**Drosophila melanogaster DIP2 – Disco-interacting protein 2**

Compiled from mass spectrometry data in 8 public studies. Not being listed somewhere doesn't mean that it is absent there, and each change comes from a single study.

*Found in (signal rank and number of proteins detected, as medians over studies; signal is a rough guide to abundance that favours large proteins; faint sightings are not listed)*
- S2R+ cells — rank 1500 of 4200 (1 study)
- testis — rank 2500 of 5700 (1 study)
- head — rank 3200 of 5800 (2 studies, 2400 to 3900)
- prepupa — rank 4200 of 6900 (1 study)

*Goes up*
- P. entomophila infection (6 h) vs uninfected, in dissected guts of adult male Drosophila melanogaster: 1.6-fold (n=5)
- P. entomophila infection (16 h) vs uninfected, in dissected guts of adult male Drosophila melanogaster: 1.6-fold (n=5)
- P. entomophila infection (16 h) vs uninfected, in dissected guts of adult female Drosophila melanogaster: 1.6-fold (n=5)

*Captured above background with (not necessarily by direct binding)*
- formaldehyde crosslinked vs non-crosslinked, in oligo-dT polyA+ RNA pull-downs from Drosophila S2 cells: 4.7-fold (n=3)
- MIM-Emerald pull-down vs yw control pull-down, in anti-GFP pull-downs from salivary glands of third instar Drosophila melanogaster larvae: 4-fold (n=4)